## Solute carrier family 39 member 10 (SLC39A10), Macaca fascicularis

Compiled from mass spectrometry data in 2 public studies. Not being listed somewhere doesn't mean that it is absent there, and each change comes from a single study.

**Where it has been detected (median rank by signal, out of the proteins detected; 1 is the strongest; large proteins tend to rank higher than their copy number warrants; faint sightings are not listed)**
* cerebral cortex	no. 2900 of 5300 (1 study)
* spinal cord	no. 2900 of 5200 (1 study)

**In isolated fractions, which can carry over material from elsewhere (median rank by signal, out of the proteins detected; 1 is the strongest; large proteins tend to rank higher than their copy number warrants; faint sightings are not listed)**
* cerebral cortex, synaptosomes	no. 1400 of 7900 (1 study)